Q9CRC3, UPF0235 protein C15orf40 homolog in Mus musculus

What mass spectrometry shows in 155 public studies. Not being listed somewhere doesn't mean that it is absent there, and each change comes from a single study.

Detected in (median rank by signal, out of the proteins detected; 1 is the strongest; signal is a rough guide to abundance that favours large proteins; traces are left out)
• renal proximal tubule cells: rank 960 of 2000 (1 study)
• reticulocytes: rank 1100 of 2500 (1 study)
• peritoneal macrophages: rank 2200 of 6800 (1 study)
• lung adenocarcinoma cells: rank 2100 of 5500 (1 study)
• cultured microglia: rank 2400 of 7000 (1 study)
• soleus muscle: rank 2100 of 4800 (3 studies, 1100 to 2900)
• CD4+ T cells: rank 2500 of 7100 (5 studies, 1500 to 4600)
• Hoxb8-derived macrophages: rank 2200 of 5100 (2 studies, 1700 to 2700)
• hepatocytes: rank 2500 of 6600 (3 studies, 690 to 2800)
• MIN6 cells: rank 2900 of 8300 (1 study)
• NIH-3T3 cells: rank 2500 of 6200 (2 studies, 1500 to 3600)
• heart: rank 2200 of 4600 (11 studies, middle half 1800 to 2700)
• microglia: rank 2700 of 7000 (3 studies, 2500 to 4500)
• cortex: rank 2700 of 6700 (1 study)
• retina: rank 3000 of 7700 (1 study)
• morula: rank 1900 of 3300 (1 study)
• pancreatic cancer cells: rank 3000 of 7100 (1 study)
• hippocampal neurons: rank 3200 of 8000 (1 study)
• spleen T cells: rank 2100 of 3300 (1 study)
• right ventricle: rank 2600 of 4900 (1 study)
• hippocampus: rank 3200 of 7000 (4 studies, 2400 to 4500)
• gastrocnemius muscle: rank 2300 of 3800 (2 studies, 2000 to 2700)
• BV-2 cells: rank 3500 of 8100 (1 study)
• heart left ventricle: rank 2500 of 4200 (1 study)
• pancreatic islets: rank 3300 of 7200 (4 studies, 3000 to 5400)
• left ventricle: rank 2800 of 5100 (2 studies, 2400 to 3200)
• liver: rank 3100 of 6200 (30 studies, middle half 2700 to 3400)
• CD8+ T cells: rank 3200 of 6800 (8 studies, middle half 2200 to 4000)
• marginal zone B cells: rank 2800 of 4900 (1 study)
• T cells: rank 3100 of 6100 (3 studies, 2300 to 4100)
• splenic marginal zone B cells: rank 2800 of 4900 (1 study)
• hematopoietic progenitor cells: rank 3300 of 6600 (1 study)
• embryonic cerebral cortex: rank 3000 of 5300 (1 study)
• B cells: rank 3200 of 6000 (1 study)
• spinal cord stem cell cultures: rank 3700 of 7700 (1 study)
• round spermatids: rank 3300 of 6100 (2 studies, 2600 to 4000)
• GT1-7 cells: rank 2600 of 3700 (1 study)
• visceral adipose tissue: rank 3400 of 6300 (2 studies, 1600 to 5100)
• pancreas: rank 3700 of 7400 (2 studies, 3400 to 4000)
• bone marrow inflammatory monocytes: rank 3500 of 6700 (1 study)
• thymus: rank 3200 of 5700 (2 studies, 2400 to 4100)
• cortical neurons: rank 3300 of 6000 (3 studies, 2300 to 3800)
• kidney: rank 3800 of 7800 (4 studies, 2100 to 4700)
• hypothalamus: rank 3700 of 7100 (2 studies, 2900 to 4600)
• brown adipose tissue: rank 3700 of 7000 (2 studies, 2400 to 5000)
• intestine: rank 3900 of 7800 (2 studies, 2800 to 5000)
• peritoneal mast cells: rank 3100 of 4700 (1 study)
• Th2 cells: rank 3800 of 7200 (2 studies, 3000 to 4500)
• neuroblastoma tumor: rank 4100 of 8200 (2 studies, 2600 to 5600)
• cerebellum: rank 3700 of 6900 (1 study)
• preCFU-E bone marrow progenitors: rank 3000 of 4400 (1 study)
• spleen B cells: rank 3300 of 5300 (1 study)
• skin fibroblasts: rank 3400 of 5400 (1 study)
• gonadal white adipocytes: rank 4100 of 7600 (1 study)
• late 2-cell embryo: rank 3400 of 5200 (2 studies, 3300 to 3600)
• bone marrow-derived macrophages: rank 3800 of 6300 (2 studies, 3300 to 4300)
• embryonic stem cells: rank 3700 of 6100 (5 studies, 1900 to 3900)
• B16-F10 cells: rank 4100 of 7400 (1 study)
• blastocyst: rank 3600 of 5200 (2 studies, 3000 to 4100)
• lymph node T cells: rank 4200 of 7000 (1 study)
• spleen: rank 4400 of 7500 (5 studies, 2400 to 5000)
• astrocytes: rank 4000 of 6200 (1 study)
• brain: rank 4500 of 7700 (6 studies, 2200 to 5100)
• cytotoxic T cells: rank 4100 of 6700 (4 studies, 3800 to 4700)
• bEnd.3 cells: rank 3800 of 5600 (1 study)
• mast cells: rank 4200 of 6600 (1 study)
• IMG microglial cells: rank 4600 of 7700 (2 studies, 4000 to 5100)
• immortalized bone marrow-derived macrophages: rank 4100 of 6300 (1 study)
• cardiac outflow tract: rank 4100 of 6200 (1 study)
• colon: rank 5100 of 8800 (1 study)
• colon epithelium (Mus musculus with Citrobacter rodentium): rank 4300 of 6300 (1 study)
• embryonic fibroblasts: rank 4800 of 7300 (8 studies, middle half 3800 to 4900)
• gonadal adipose tissue: rank 4500 of 6400 (1 study)
• splenic red pulp macrophages: rank 4500 of 6400 (1 study)
• colon epithelial cells: rank 4800 of 6800 (1 study)
• large intestine: rank 5000 of 7300 (1 study)
• Hepa 1-6 cells: rank 5200 of 7800 (1 study)
• lung: rank 5400 of 8200 (2 studies, 5000 to 5800)
• subcutaneous adipose tissue: rank 5900 of 8700 (1 study)

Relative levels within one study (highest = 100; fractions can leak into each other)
• cultured microglia 100, microglia 70, BV-2 cells 46

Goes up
• anti-CD3-activated CD8 T cells from spleens of OT-I/Cas9 mice, expanded in culture | AGN192403 vs vehicle | 1.7x (n=3)
• mouse CD8 T cells activated and expanded in culture for 8 days | SGC-0946 vs DMSO | 1.5x (n=4)
• mitochondria isolated from liver of adult C3H/HeJ mice | DEN-induced tumor vs saline-treated liver | 3.6x (n=8)
• cytoplasmic fraction of livers from 3-month-old C57BL/6 mice | hepatocyte-specific Atg7 knockout vs control | 5.1x
• cytoplasmic fraction of livers from 3-month-old C57BL/6 mice | hepatocyte Atg7 knockout with p62 S351A vs control | 5.4x
• cytoplasmic fraction of livers from 3-month-old C57BL/6 mice | hepatocyte Atg7 knockout with p62 T352A vs control | 3.8x
• cultured primary mouse mast cells | IL-4 vs untreated | 1.7x (n=4)
• cultured primary mouse mast cells | IgE and IL-4 vs untreated | 1.8x (n=4)
• cultured primary mouse mast cells | IgE and IL-33 vs untreated | 1.6x (n=4)
• cultured primary mouse mast cells | IL-4 and IL-33 vs untreated | 1.9x (n=4)
• cultured primary mouse mast cells | IgE, IL-4 and IL-33 vs untreated | 1.6x (n=4)

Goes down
• splenic follicular B cells from mice, sorted and activated in culture with anti-IgM and IL-4 for 24 h | Myc knockout vs control | 3.6x (n=3)
• B cells purified from lymph nodes of adult C57BL/6 mice | anti-CD40 + IL-4 (40 h) vs naive | 1.6x (n=3)
• B cells purified from lymph nodes of adult C57BL/6 mice | anti-IgM + IL-4 (40 h) vs naive | 1.7x (n=3)
• brain of C57BL/6J mice | 4 weeks vs 1 week of age | 1.6x (n=9)
• primary CD4+ T cells from mice transduced with an empty vector | CD3/CD28 activation for 48 h vs non-stimulated, empty vector | 1.6x (n=4)
• CD8+ T cells from wild-type mice | CD3/CD28 stimulation for 48 h vs not stimulated, Foxk1 knockout | 2.5x (n=4)
• mouse embryonic fibroblasts and early iPSC colonies during reprogramming with Yamanaka factors | CYLD-deficient vs wild-type, day 3 of reprogramming | 2.5x (n=3)
• mouse embryonic fibroblasts and early iPSC colonies during reprogramming with Yamanaka factors | CYLD-deficient vs wild-type, day 4 of reprogramming | 3.1x (n=3)
• mouse EPP2 pancreatic cancer cells with doxycycline-induced Cas9 | Elp3 knockout vs control, both with 50 nM rapamycin | 1.5x (n=5)
• mouse embryonic fibroblast (MEF) cells | osmotic stress (sucrose 450 mosm/L, 24 h) vs control medium, both Bpgm knockdown | 1.9x (n=5)
• CD11b-positive microglia isolated from cerebrum of mice | APP NL-G-F knock-in vs wild type, 12 months old | 1.8x (n=3)
• primary hepatocytes isolated from liver of adult male C57BL/6NTac mice and 2D-cultured vs liver of adult male C57BL/6NTac mice | 24 h 2D culture of primary hepatocytes vs whole liver | 3.1x (n=8)
• right ventricle of adult mice | chronic hypoxia added to high-fat diet and L-NAME vs high-fat diet and L-NAME alone | 1.5x (n=5)
• testis of six-week-old male C57 mice | NHWD870 (4 mg/kg, 3 weeks) vs untreated | 1.4x (n=3)

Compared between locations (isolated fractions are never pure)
• Mus musculus | kidney vs brain | 1.6x higher (n=2)
• Mus musculus | liver vs brain | 1.6x higher (n=2)